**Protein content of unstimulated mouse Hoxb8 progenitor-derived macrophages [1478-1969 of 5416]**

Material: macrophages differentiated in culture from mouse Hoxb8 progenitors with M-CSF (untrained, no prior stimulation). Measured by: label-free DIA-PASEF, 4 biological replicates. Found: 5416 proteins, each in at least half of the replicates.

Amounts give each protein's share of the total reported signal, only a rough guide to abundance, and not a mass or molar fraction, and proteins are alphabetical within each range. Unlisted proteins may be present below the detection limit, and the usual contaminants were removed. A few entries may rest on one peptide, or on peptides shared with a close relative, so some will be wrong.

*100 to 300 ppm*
  Disintegrin and metalloproteinase domain-containing protein 9 (Adam9)
  Aflatoxin B1 aldehyde reductase member 2 (Akr7a2)
  Methylthioribulose-1-phosphate dehydratase (Apip)
  Arginine and glutamate-rich protein 1 (Arglu1)
  Rho GTPase-activating protein 24 (Arhgap24)
  Outer mitochondrial transmembrane helix translocase (Atad1)
  Branched-chain-amino-acid aminotransferase, mitochondrial (Bcat2)
  Tyrosine-protein kinase BTK (Btk)
  18S rRNA (guanine-N(7))-methyltransferase (Bud23)
  C-C motif chemokine 2 (Ccl2)
  Calcium homeostasis endoplasmic reticulum protein (Cherp)
  N-acylneuraminate cytidylyltransferase (Cmas)
  Coronin-2A (Coro2a)
  Protein disulfide isomerase Creld2 (Creld2)
  Crk-like protein (Crkl)
  CTTNBP2 N-terminal-like protein (Cttnbp2nl)
  Cytohesin-4 (Cyth4)
  ATP-dependent RNA helicase DDX3X (Ddx3x)
  Eukaryotic translation initiation factor 2A (Eif2a)
  Transcription and mRNA export factor ENY2 (Eny2)
  Exocyst complex component 4 (Exoc4)
  Protein FAM98B (Fam98b)
  IgG receptor FcRn large subunit p51 (Fcgrt)
  Ferrochelatase, mitochondrial (Fech)
  Glutaredoxin-related protein 5, mitochondrial (Glrx5)
  HEAT repeat-containing protein 5B (Heatr5b)
  Protein Hook homolog 3 (Hook3)
  Isoleucine--tRNA ligase, cytoplasmic (Iars1)
  Isoleucine--tRNA ligase, mitochondrial (Iars2)
  Integrin alpha-V (Itgav)
  GTPase KRas (Kras)
  Linker for activation of T-cells family member 2 (Lat2)
  U6 snRNA-associated Sm-like protein LSm7 (Lsm7)
  LYR motif-containing protein 4 (Lyrm4)
  Mitochondrial antiviral-signaling protein (Mavs)
  Methylmalonyl-CoA epimerase, mitochondrial (Mcee)
  NAD-dependent malic enzyme, mitochondrial (Me2)
  Methylmalonyl-CoA mutase, mitochondrial (Mmut)
  NEDD8-activating enzyme E1 regulatory subunit (Nae1)
  NADH dehydrogenase [ubiquinone] 1 alpha subcomplex subunit 12 (Ndufa12)
  NADH dehydrogenase [ubiquinone] iron-sulfur protein 8, mitochondrial (Ndufs8)
  MKI67 FHA domain-interacting nucleolar phosphoprotein (Nifk)
  Neurolysin, mitochondrial (Nln)
  NudC domain-containing protein 2 (Nudcd2)
  Nuclear pore complex protein Nup153 (Nup153)
  Protein OS-9 (Os9)
  Gamma-parvin (Parvg)
  Pyruvate dehydrogenase protein X component, mitochondrial (Pdhx)
  D-3-phosphoglycerate dehydrogenase (Phgdh)
  Phosphatidylinositol 4-kinase type 2-alpha (Pi4k2a)
  Phospholipase A-2-activating protein (Plaa)
  Pleiotropic regulator 1 (Plrg1)
  Plexin-A1 (Plxna1)
  Serine/threonine-protein phosphatase 2A 55 kDa regulatory subunit B alpha isoform (Ppp2r2a)
  Paraspeckle component 1 (Pspc1)
  Transcriptional regulator protein Pur-beta (Purb)
  Pyrroline-5-carboxylate reductase 2 (Pycr2)
  Rab11 family-interacting protein 5 (Rab11fip5)
  Ras GTPase-activating protein 3 (Rasa3)
  Receptor-interacting serine/threonine-protein kinase 1 (Ripk1)
  Histone deacetylase complex subunit SAP18 (Sap18)
  Small COPII coat GTPase SAR1A (Sar1a)
  U4/U6.U5 tri-snRNP-associated protein 1 (Sart1)
  Protein SEC13 homolog (Sec13)
  Protein sel-1 homolog 1 (Sel1l)
  Sorting nexin-8 (Snx8)
  Syntaxin-binding protein 3 (Stxbp3)
  Small ubiquitin-related modifier 1 (Sumo1)
  Treacle protein (Tcof1)
  THUMP domain-containing protein 1 (Thumpd1)
  Mitochondrial import inner membrane translocase subunit TIM44 (Timm44)
  Mitochondrial import inner membrane translocase subunit Tim8 A (Timm8a1)
  Mitochondrial import inner membrane translocase subunit Tim9 (Timm9)
  Transmembrane protein 9B (Tmem9b)
  Mitochondrial import receptor subunit TOM20 homolog (Tomm20)
  DNA topoisomerase 2-alpha (Top2a)
  Tripeptidyl-peptidase 2 (Tpp2)
  TP53-regulated inhibitor of apoptosis 1 (Triap1)
  Intermembrane lipid transfer protein VPS13C (Vps13c)
  Protein YIPF4 (Yipf4)

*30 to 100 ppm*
  ATP-binding cassette sub-family D member 1 (Abcd1)
  Putative protein-lysine deacylase ABHD14B (Abhd14b)
  Active breakpoint cluster region-related protein (Abr)
  Isobutyryl-CoA dehydrogenase, mitochondrial (Acad8)
  Arf-GAP with coiled-coil, ANK repeat and PH domain-containing protein 2 (Acap2)
  Fatty acid CoA ligase Acsl3 (Acsl3)
  Long-chain-fatty-acid--CoA ligase 5 (Acsl5)
  Disintegrin and metalloproteinase domain-containing protein 10 (Adam10)
  Androglobin (Adgb)
  ADP-ribosylhydrolase ARH1 (Adprh)
  Mitochondrial inner membrane m-AAA protease component AFG3L2 (Afg3l2)
  Arf-GAP domain and FG repeat-containing protein 1 (Agfg1)
  Ferroptosis suppressor protein 1 (Aifm2)
  AH receptor-interacting protein (Aip)
  Aldo-keto reductase family 1 member C13 (Akr1c13)
  Delta-1-pyrroline-5-carboxylate dehydrogenase, mitochondrial (Aldh4a1)
  Methylmalonate-semialdehyde/malonate-semialdehyde dehydrogenase [acylating], mitochondrial (Aldh6a1)
  Angiomotin-like protein 2 (Amotl2)
  Rabankyrin-5 (Ankfy1)
  Acidic leucine-rich nuclear phosphoprotein 32 family member E (Anp32e)
  AP-1 complex subunit mu-1 (Ap1m1)
  AP-3 complex subunit mu-1 (Ap3m1)
  Adipocyte plasma membrane-associated protein (Apmap)
  MICOS complex subunit Mic26 (Apoo)
  DCC-interacting protein 13-beta (Appl2)
  Brefeldin A-inhibited guanine nucleotide-exchange protein 2 (Arfgef2)
  Arfaptin-1 (Arfip1)
  Arginase-1 (Arg1)
  AT-rich interactive domain-containing protein 2 (Arid2)
  E3 ubiquitin-protein ligase ARIH2 (Arih2)
  ADP-ribosylation factor-like protein 2 (Arl2)
  ADP-ribosylation factor-like protein 6-interacting protein 1 (Arl6ip1)
  ADP-ribosylation factor-like protein 8A (Arl8a)
  Armadillo repeat-containing protein 10 (Armc10)
  Ubiquitin-like-conjugating enzyme ATG3 (Atg3)
  Endoplasmic reticulum transmembrane helix translocase (Atp13a1)
  ATP synthase F(0) complex subunit e, mitochondrial (Atp5me)
  ATP synthase peripheral stalk subunit d, mitochondrial (Atp5pd)
  V-type proton ATPase subunit S1 (Atp6ap1)
  Beta-1,4 N-acetylgalactosaminyltransferase 1 (B4galnt1)
  BRISC and BRCA1-A complex member 2 (Babam2)
  BAG family molecular chaperone regulator 1 (Bag1)
  Tyrosine-protein kinase BAZ1B (Baz1b)
  D-beta-hydroxybutyrate dehydrogenase, mitochondrial (Bdh1)
  BET1 homolog (Bet1)
  Biogenesis of lysosome-related organelles complex 1 subunit 1 (Bloc1s1)
  Bms1
  Protein BUD31 homolog (Bud31)
  Complement C1q subcomponent subunit B (C1qb)
  C3a anaphylatoxin chemotactic receptor (C3ar1)
  Calcium/calmodulin-dependent protein kinase type II subunit gamma (Camk2g)
  Cysteine--tRNA ligase, cytoplasmic (Cars1)
  Caspase-3 (Casp3)
  Carbonyl reductase [NADPH] 1 (Cbr1)
  Chromobox protein homolog 5 (Cbx5)
  Coiled-coil domain-containing protein 22 (Ccdc22)
  CD180 antigen (Cd180)
  Cell surface glycoprotein CD200 receptor 1 (Cd200r1)
  CD2-associated protein (Cd2ap)
  Early activation antigen CD69 (Cd69)
  Translation initiation factor eIF2 assembly protein (Cdc123)
  CDC42 small effector protein 2 (Cdc42se2)
  Cell division cycle 5-like protein (Cdc5l)
  Cyclin-dependent kinase 5 (Cdk5)
  CCAAT/enhancer-binding protein beta (Cebpb)
  Ceramide transfer protein (Cert1)
  Chromodomain-helicase-DNA-binding protein 4 (Chd4)
  Chitinase-like protein 3 (Chil3)
  Charged multivesicular body protein 2a (Chmp2a)
  Cysteine and histidine-rich domain-containing protein 1 (Chordc1)
  Probable cytosolic iron-sulfur protein assembly protein CIAO1 (Ciao1)
  Chloride channel CLIC-like protein 1 (Clcc1)
  CAP-Gly domain-containing linker protein 1 (Clip1)
  Putative lipid scramblase CLPTM1 (Clptm1)
  ATP-dependent clpX-like chaperone, mitochondrial (Clpx)
  COMM domain-containing protein 10 (Commd10)
  Coatomer subunit gamma-2 (Copg2)
  COP9 signalosome complex subunit 8 (Cops8)
  Cytochrome c oxidase subunit 6A1, mitochondrial (Cox6a1)
  Cytochrome c oxidase subunit 7C, mitochondrial (Cox7c)
  Cleavage and polyadenylation specificity factor subunit 4 (Cpsf4)
  Adapter molecule crk (Crk)
  Quinone oxidoreductase-like protein 1 (Cryzl1)
  Cleavage stimulation factor subunit 2 (Cstf2)
  Protein CutA (Cuta)
  NADH-cytochrome b5 reductase 1 (Cyb5r1)
  Cytochrome c1, heme protein, mitochondrial (Cyc1)
  Cyp11b1
  m7GpppX diphosphatase (Dcps)
  Dynactin subunit 3 (Dctn3)
  L-xylulose reductase (Dcxr)
  Protein DDI1 homolog 2 (Ddi2)
  DDRGK domain-containing protein 1 (Ddrgk1)
  ATP-dependent RNA helicase DDX18 (Ddx18)
  Probable ATP-dependent RNA helicase DDX46 (Ddx46)
  Probable ATP-dependent RNA helicase DDX6 (Ddx6)
  Protein DEK (Dek)
  ATP-dependent RNA helicase DHX15 (Dhx15)
  Protein diaphanous homolog 2 (Diaph2)
  H/ACA ribonucleoprotein complex subunit DKC1 (Dkc1)
  DnaJ homolog subfamily A member 1 (Dnaja1)
  DnaJ homolog subfamily C member 7 (Dnajc7)
  DnaJ homolog subfamily C member 8 (Dnajc8)
  DNA (cytosine-5)-methyltransferase 3A (Dnmt3a)
  Aspartyl aminopeptidase (Dnpep)
  Dedicator of cytokinesis protein 10 (Dock10)
  Dedicator of cytokinesis protein 8 (Dock8)
  Zinc finger protein ubi-d4 (Dpf2)
  Developmentally-regulated GTP-binding protein 1 (Drg1)
  D-aminoacyl-tRNA deacylase 2 (Dtd2)
  Cytoplasmic dynein 1 light intermediate chain 2 (Dync1li2)
  Enhancer of mRNA-decapping protein 4 (Edc4)
  Protein EFR3 homolog B (Efr3b)
  Interferon-induced, double-stranded RNA-activated protein kinase (Eif2ak2)
  Eukaryotic translation initiation factor 3 subunit K (Eif3k)
  Eukaryotic translation initiation factor 4B (Eif4b)
  Eukaryotic translation initiation factor 4E-binding protein 1 (Eif4ebp1)
  Eukaryotic translation initiation factor 4 gamma 2 (Eif4g2)
  Enolase-phosphatase E1 (Enoph1)
  Epidermal growth factor receptor substrate 15 (Eps15)
  Epidermal growth factor receptor substrate 15-like 1 (Eps15l1)
  Endoplasmic reticulum aminopeptidase 1 (Erap1)
  ERO1-like protein alpha (Ero1a)
  Persulfide dioxygenase ETHE1, mitochondrial (Ethe1)
  Exocyst complex component 7 (Exoc7)
  Ezrin (Ezr)
  Protein FAM162A (Fam162a)
  Fatty acyl-CoA reductase 1 (Far1)
  Filamin-binding LIM protein 1 (Fblim1)
  Low affinity immunoglobulin gamma Fc region receptor III (Fcgr3)
  Four and a half LIM domains protein 3 (Fhl3)
  Protein flightless-1 homolog (Flii)
  Fibronectin type-III domain-containing protein 3A (Fndc3a)
  Fibronectin type III domain-containing protein 3B (Fndc3b)
  FUN14 domain-containing protein 2 (Fundc2)
  Cyclin-G-associated kinase (Gak)
  Galactose mutarotase (Galm)
  N-acetylgalactosaminyltransferase 7 (Galnt7)
  Glyceraldehyde-3-phosphate dehydrogenase (Gapdh)
  Growth arrest-specific protein 7 (Gas7)
  Glutamine amidotransferase-like class 1 domain-containing protein 1 (Gatd1)
  Gba
  1,4-alpha-glucan-branching enzyme (Gbe1)
  Glutamate--cysteine ligase regulatory subunit (Gclm)
  Rab GDP dissociation inhibitor alpha (Gdi1)
  Elongation factor G, mitochondrial (Gfm1)
  Ribosome-releasing factor 2, mitochondrial (Gfm2)
  ADP-ribosylation factor-binding protein GGA1 (Gga1)
  GMP reductase 2 (Gmpr2)
  Guanine nucleotide-binding protein G(i) subunit alpha-3 (Gnai3)
  Gnas
  Golgin subfamily A member 2 (Golga2)
  Golgin subfamily A member 5 (Golga5)
  Golgi phosphoprotein 3-like (Golph3l)
  Golgi reassembly-stacking protein 2 (Gorasp2)
  Glycerol-3-phosphate dehydrogenase 1-like protein (Gpd1l)
  Phospholipid hydroperoxide glutathione peroxidase GPX4 (Gpx4)
  Gasdermin-D (Gsdmd)
  Eukaryotic peptide chain release factor GTP-binding subunit ERF3B (Gspt2)
  Interferon-induced very large GTPase 1 (Gvin1)
  Histone H2AX (H2ax)
  Tyrosine-protein kinase HCK (Hck)
  Hepatocyte growth factor-regulated tyrosine kinase substrate (Hgs)
  High mobility group protein B3 (Hmgb3)
  HCLS1-binding protein 3 (Hs1bp3)
  3-keto-steroid reductase/17-beta-hydroxysteroid dehydrogenase 7 (Hsd17b7)
  Hydroxysteroid dehydrogenase-like protein 2 (Hsdl2)
  Serine protease HTRA2, mitochondrial (Htra2)
  Huntingtin-interacting protein K (Hypk)
  Inner centromere protein (Incenp)
  Integrin alpha-6 (Itga6)
  Kctd12b
  Kif13b
  KRR1 small subunit processome component homolog (Krr1)
  La-related protein 4 (Larp4)
  Leucine--tRNA ligase, cytoplasmic (Lars1)
  Inner nuclear membrane protein Man1 (Lemd3)
  Lon protease homolog, mitochondrial (Lonp1)
  Lanosterol synthase (Lss)
  Acyl-protein thioesterase 1 (Lypla1)
  Acyl-protein thioesterase 2 (Lypla2)
  Protein LZIC (Lzic)
  Man1c1
  Alpha-mannosidase 2 (Man2a1)
  Beta-mannosidase (Manba)
  MAP7 domain-containing protein 1 (Map7d1)
  Methyl-CpG-binding domain protein 2 (Mbd2)
  DNA replication licensing factor MCM2 (Mcm2)
  DNA replication licensing factor MCM3 (Mcm3)
  DNA replication licensing factor MCM4 (Mcm4)
  DNA replication licensing factor MCM6 (Mcm6)
  Calcium uniporter protein, mitochondrial (Mcu)
  Calcium uniporter regulatory subunit MCUb, mitochondrial (Mcub)
  Mediator of RNA polymerase II transcription subunit 15 (Med15)
  Protein MEMO1 (Memo1)
  Methionine aminopeptidase 1 (Metap1)
  Mettl7a1
  Transport and Golgi organization protein 1 homolog (Mia3)
  Allergin-1 (Milr1)
  Molybdenum cofactor biosynthesis protein 1 (Mocs1)
  Motile sperm domain-containing protein 2 (Mospd2)
  Large ribosomal subunit protein uL15m (Mrpl15)
  Large ribosomal subunit protein bL20m (Mrpl20)
  Large ribosomal subunit protein uL3m (Mrpl3)
  Large ribosomal subunit protein mL41 (Mrpl41)
  Small ribosomal subunit protein mS23 (Mrps23)
  Small ribosomal subunit protein mS31 (Mrps31)
  Mitochondrial carrier homolog 2 (Mtch2)
  Cytochrome c oxidase subunit 2 (Mtco2)
  Mitochondrial fission regulator 1-like (Mtfr1l)
  Myelin expression factor 2 (Myef2)
  Unconventional myosin-XVIIIa (Myo18a)
  Nicastrin (Ncstn)
  NADH dehydrogenase [ubiquinone] 1 alpha subcomplex assembly factor 2 (Ndufaf2)
  NADH dehydrogenase [ubiquinone] 1 beta subcomplex subunit 10 (Ndufb10)
  NADH dehydrogenase [ubiquinone] 1 beta subcomplex subunit 3 (Ndufb3)
  NADH dehydrogenase [ubiquinone] 1 beta subcomplex subunit 4 (Ndufb4)
  NADH dehydrogenase [ubiquinone] 1 beta subcomplex subunit 7 (Ndufb7)
  NADH dehydrogenase [ubiquinone] 1 subunit C2 (Ndufc2)
  Adaptin ear-binding coat-associated protein 2 (Necap2)
  Ubiquitin-like protein NEDD8 (Nedd8)
  Serine/threonine-protein kinase Nek7 (Nek7)
  Serine/threonine-protein kinase Nek9 (Nek9)
  NFU1 iron-sulfur cluster scaffold homolog, mitochondrial (Nfu1)
  Protein NipSnap homolog 2 (Nipsnap2)
  Omega-amidase NIT2 (Nit2)
  Nucleolar protein 10 (Nol10)
  Nucleolar and coiled-body phosphoprotein 1 (Nolc1)
  28S rRNA (cytosine-C(5))-methyltransferase (Nop2)
  Neuroplastin (Nptn)
  Neuropilin-1 (Nrp1)
  RNA cytosine C(5)-methyltransferase NSUN2 (Nsun2)
  Nuclear ubiquitous casein and cyclin-dependent kinase substrate 1 (Nucks1)
  Nuclear pore complex protein Nup155 (Nup155)
  Nuclear pore complex protein Nup93 (Nup93)
  OCIA domain-containing protein 1 (Ociad1)
  Protein O-GlcNAcase (Oga)
  UDP-N-acetylglucosamine--peptide N-acetylglucosaminyltransferase 110 kDa subunit (Ogt)
  Dynamin-like GTPase OPA1, mitochondrial (Opa1)
  Oxysterol-binding protein-related protein 9 (Osbpl9)
  Oligosaccharyltransferase complex subunit OSTC (Ostc)
  Serine/threonine-protein kinase OSR1 (Oxsr1)
  Platelet-activating factor acetylhydrolase IB subunit alpha2 (Pafah1b2)
  Protein mono-ADP-ribosyltransferase PARP3 (Parp3)
  Protein PBDC1 (Pbdc1)
  Programmed cell death protein 10 (Pdcd10)
  Phosducin-like protein 3 (Pdcl3)
  Inactive tyrosine-protein kinase PEAK1 (Peak1)
  Peflin (Pef1)
  Prefoldin subunit 1 (Pfdn1)
  Pfdn4
  Prefoldin subunit 5 (Pfdn5)
  Phosphoglycerate kinase 2 (Pgk2)
  Phosphoacetylglucosamine mutase (Pgm3)
  Glycerol-3-phosphate phosphatase (Pgp)
  14 kDa phosphohistidine phosphatase (Phpt1)
  Phosphatidylinositol 4-kinase alpha (Pi4ka)
  Phosphoinositide 3-kinase adapter protein 1 (Pik3ap1)
  Phosphoinositide 3-kinase regulatory subunit 4 (Pik3r4)
  Phosphatidylinositol 5-phosphate 4-kinase type-2 gamma (Pip4k2c)
  Urokinase-type plasminogen activator (Plau)
  1-phosphatidylinositol 4,5-bisphosphate phosphodiesterase eta-1 (Plch1)
  Pleckstrin homology domain-containing family A member 2 (Plekha2)
  Mitochondrial-processing peptidase subunit beta (Pmpcb)
  DNA-directed RNA polymerase II subunit RPB1 (Polr2a)
  DNA-directed RNA polymerase II subunit RPB7 (Polr2g)
  DNA-directed RNA polymerases I, II, and III subunit RPABC4 (Polr2k)
  Inorganic pyrophosphatase 2, mitochondrial (Ppa2)
  Protein phosphatase 1A (Ppm1a)
  Serine/threonine-protein phosphatase PP1-gamma catalytic subunit (Ppp1cc)
  Protein phosphatase inhibitor 2 (Ppp1r2)
  Protein phosphatase 1 regulatory subunit 21 (Ppp1r21)
  Neurabin-2 (Ppp1r9b)
  Serine/threonine-protein phosphatase 2A catalytic subunit beta isoform (Ppp2cb)
  Serine/threonine-protein phosphatase 5 (Ppp5c)
  Prolyl endopeptidase (Prep)
  Interferon-inducible double-stranded RNA-dependent protein kinase activator A (Prkra)
  U4/U6 small nuclear ribonucleoprotein Prp31 (Prpf31)
  Serine protease 33 (Prss33)
  26S proteasome non-ATPase regulatory subunit 10 (Psmd10)
  26S proteasome non-ATPase regulatory subunit 14 (Psmd14)
  Proteasome activator complex subunit 3 (Psme3)
  Tyrosine-protein phosphatase non-receptor type 12 (Ptpn12)
  Receptor-type tyrosine-protein phosphatase alpha (Ptpra)
  Putative peptidyl-tRNA hydrolase PTRHD1 (Ptrhd1)
  Pituitary tumor-transforming gene 1 protein-interacting protein (Pttg1ip)
  Double-strand-break repair protein rad21 homolog (Rad21)
  mRNA export factor (Rae1)
  Ras-related protein Ral-A (Rala)
  Rap1 GTPase-GDP dissociation stimulator 1 (Rap1gds1)
  Ras-related protein Rap-2c (Rap2c)
  Ras association domain-containing protein 2 (Rassf2)
  Histone-binding protein RBBP7 (Rbbp7)
  RNA-binding motif, single-stranded-interacting protein 1 (Rbms1)
  Regulator of chromosome condensation (Rcc1)
  Protein RCC2 (Rcc2)
  Oligoribonuclease, mitochondrial (Rexo2)
  Replication factor C subunit 4 (Rfc4)
  Regulator of G-protein signaling 10 (Rgs10)
  Ribonuclease 4 (Rnase4)
  Ribonuclease H2 subunit A (Rnaseh2a)
  RING finger protein 214 (Rnf214)
  Rho-associated protein kinase 2 (Rock2)
  Replication protein A 32 kDa subunit (Rpa2)
  Regulation of nuclear pre-mRNA domain-containing protein 1B (Rprd1b)
  Replication termination factor 2 (Rtf2)
  Protein S100-A8 (S100a8)
  SUMO-activating enzyme subunit 1 (Sae1)
  Selenocysteine lyase (Scly)
  Signal peptidase complex catalytic subunit SEC11A (Sec11a)
  Septin-6 (Septin6)
  Leukocyte elastase inhibitor A (Serpinb1a)
  Serpinb6b
  Sgsh
  Sialate O-acetylesterase (Siae)
  NAD-dependent protein deacetylase sirtuin-2 (Sirt2)
  Solute carrier family 12 member 7 (Slc12a7)
  Large neutral amino acids transporter small subunit 4 (Slc43a2)
  STE20-like serine/threonine-protein kinase (Slk)
  Stromal membrane-associated protein 1 (Smap1)
  SWI/SNF-related matrix-associated actin-dependent regulator of chromatin subfamily B member 1 (Smarcb1)
  SWI/SNF-related matrix-associated actin-dependent regulator of chromatin subfamily D member 2 (Smarcd2)
  SNW domain-containing protein 1 (Snw1)
  C-Jun-amino-terminal kinase-interacting protein 4 (Spag9)
  Maspardin (Spg21)
  Secreted phosphoprotein 24 (Spp2)
  Serine palmitoyltransferase 1 (Sptlc1)
  Serine palmitoyltransferase 2 (Sptlc2)
  Steroid receptor RNA activator 1 (Sra1)
  SLIT-ROBO Rho GTPase-activating protein 2 (Srgap2)
  Signal recognition particle subunit SRP68 (Srp68)
  Signal recognition particle 9 kDa protein (Srp9)
  Srsf11
  Serine/arginine-rich splicing factor 9 (Srsf9)
  FACT complex subunit SSRP1 (Ssrp1)
  Signal transducer and transcription activator 6 (Stat6)
  Stromal interaction molecule 1 (Stim1)
  Serine/threonine-protein kinase 38 (Stk38)
  Syntaxin-3 (Stx3)
  Syntaxin-4 (Stx4)
  Small ubiquitin-related modifier 2 (Sumo2)
  SUN domain-containing protein 2 (Sun2)
  Serine/threonine-protein kinase TAO3 (Taok3)
  RISC-loading complex subunit TARBP2 (Tarbp2)
  Threonine--tRNA ligase 1, cytoplasmic (Tars1)
  TBC1 domain family member 17 (Tbc1d17)
  TBC1 domain family member 5 (Tbc1d5)
  TBC1 domain family member 9B (Tbc1d9b)
  Tubulin-folding cofactor B (Tbcb)
  F-box-like/WD repeat-containing protein TBL1XR1 (Tbl1xr1)
  Transcription elongation factor A protein 1 (Tcea1)
  Testin (Tes)
  Testis-expressed protein 264 homolog (Tex264)
  Tfg
  THO complex subunit 1 (Thoc1)
  Nucleolysin TIAR (Tial1)
  Mitochondrial import inner membrane translocase subunit Tim10 (Timm10)
  Metalloproteinase inhibitor 2 (Timp2)
  Transmembrane emp24 domain-containing protein 9 (Tmed9)
  Transmembrane protein 106B (Tmem106b)
  Transmembrane protein 214 (Tmem214)
  Tumor necrosis factor alpha-induced protein 8-like protein 2 (Tnfaip8l2)
  Tensin-3 (Tns3)
  Toll-interacting protein (Tollip)
  Target of Myb1 membrane trafficking protein (Tom1)
  Mitochondrial import receptor subunit TOM22 homolog (Tomm22)
  Mitochondrial import receptor subunit TOM40 homolog (Tomm40)
  E3 ubiquitin-protein ligase TRIM47 (Trim47)
  E3 ubiquitin-protein ligase TRIP12 (Trip12)
  tRNA methyltransferase 10 homolog C (Trmt10c)
  CCA tRNA nucleotidyltransferase 1, mitochondrial (Trnt1)
  Tetraspanin-14 (Tspan14)
  Tetratricopeptide repeat protein 33 (Ttc33)
  Ttc37
  Thioredoxin reductase 1, cytoplasmic (Txnrd1)
  Ubiquitin-like modifier-activating enzyme 6 (Uba6)
  Ubiquitin-conjugating enzyme E2 Z (Ube2z)
  Ubiquitin-like protein 5 (Ubl5)
  Ubiquilin-1 (Ubqln1)
  Ubiquilin-2 (Ubqln2)
  Nucleolar transcription factor 1 (Ubtf)
  UBX domain-containing protein 2B (Ubxn2b)
  Ubiquitin carboxyl-terminal hydrolase isozyme L3 (Uchl3)
  Ubiquitin recognition factor in ER-associated degradation protein 1 (Ufd1)
  Ufm1-specific protease 2 (Ufsp2)
  UDP-glucuronosyltransferase 1A7 (Ugt1a7)
  Protein unc-45 homolog A (Unc45a)
  Ubiquitin carboxyl-terminal hydrolase 15 (Usp15)
  Ubiquitin carboxyl-terminal hydrolase 9X (Usp9x)
  Vasodilator-stimulated phosphoprotein (Vasp)
  Prefoldin subunit 3 (Vbp1)
  Spermatogenesis-defective protein 39 homolog (Vipas39)
  Vacuolar protein sorting-associated protein 11 homolog (Vps11)
  Vacuolar protein sorting-associated protein 33A (Vps33a)
  Vam6/Vps39-like protein (Vps39)
  V-type immunoglobulin domain-containing suppressor of T-cell activation (Vsir)
  Vacuolar protein sorting-associated protein VTA1 homolog (Vta1)
  Vesicle transport through interaction with t-SNAREs homolog 1B (Vti1b)
  von Willebrand factor A domain-containing protein 8 (Vwa8)
  WASH complex subunit 1 (Washc1)
  WW domain-binding protein 11 (Wbp11)
  WD repeat- and FYVE domain-containing protein 4 (Wdfy4)
  WD repeat-containing protein 5 (Wdr5)
  WD repeat-containing protein 7 (Wdr7)
  WD repeat-containing protein 91 (Wdr91)
  WAS/WASL-interacting protein family member 1 (Wipf1)
  Exportin-1 (Xpo1)
  Zinc finger CCCH domain-containing protein 11A (Zc3h11a)
  Zinc finger CCCH domain-containing protein 13 (Zc3h13)
  Zinc finger CCCH domain-containing protein 14 (Zc3h14)
  Zc3h7a
  Zinc finger CCHC domain-containing protein 8 (Zcchc8)